Small molecules in fasting blood plasma of healthy adults in Japan measured by targeted GC-MS/MS

Fasting blood plasma was collected from systemically healthy adult volunteers, who served as controls in a study of diabetes, periodontitis and metabolism. Polar and lipid-derived small molecules were extracted, chemically derivatized and measured by gas chromatography with targeted tandem mass spectrometry. Derivatization makes sugars, amino acids, organic acids and fatty acids volatile enough for gas chromatography.

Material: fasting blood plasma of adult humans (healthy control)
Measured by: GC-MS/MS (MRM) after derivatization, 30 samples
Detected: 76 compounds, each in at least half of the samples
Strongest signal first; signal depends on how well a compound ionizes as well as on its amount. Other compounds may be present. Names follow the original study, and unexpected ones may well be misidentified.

Glucose; Urea; Phosphate; Valine; Alanine; Lactic acid; Glycine; Tryptophan; Leucine; Uric acid; Proline; Palmitic acid; Tyrosine; Stearic acid; 1,5-Anhydroglucitol; Histidine; Serine; Glutamine; Phenylalanine; Threonine; Ornithine; 3-Hydroxybutyric acid; Mannose; Indole-3-acetaldehyde; Lysine; Inositol; Isoleucine; Cholesterol; Methionine; alpha-Tocopherol.
Oleic acid; Pyroglutamic acid; Pyruvic acid; Allose: found in 29 of 30; Citric acid; Glutamic acid; Hydroxyproline; Lauric acid; Linoleic acid; 2-Hydroxybutyric acid; Myristic acid; Asparagine; Cysteine; Glycolic acid; Ethanolamine; 3-Aminoisobutyric acid; Threonic acid; Heptadecanoic acid: found in 29 of 30; Succinic acid; Erythritol; Paraxanthine; Glyceric acid; Glucuronic acid; Elaidic acid; Uridine; beta-Alanine; Cystine; Pentadecanoic acid; 2-Aminobutyric acid; Arginine.
Palmitoleic acid; Fructose; 3-Methyl-2-oxovaleric acid; Aspartic acid; Mannitol; Creatinine; Hypotaurine; Gluconic acid; Quinic acid: found in 26 of 30; Xylulose; N-Acetylglucosamine; Malic acid; Hippuric acid: found in 22 of 30; Spermidine; 2-Oxoisovaleric acid; Arabinose.

Glucose and urea lead the list, followed by phosphate, valine, alanine, lactate and glycine, as expected for fasting plasma. Dietary and drug-derived compounds such as paraxanthine, a caffeine breakdown product, and quinic acid from plant foods also appear at low levels. Signal in gas chromatography–mass spectrometry depends on how well each compound derivatizes and ionizes, so ranks compare only roughly across chemical classes.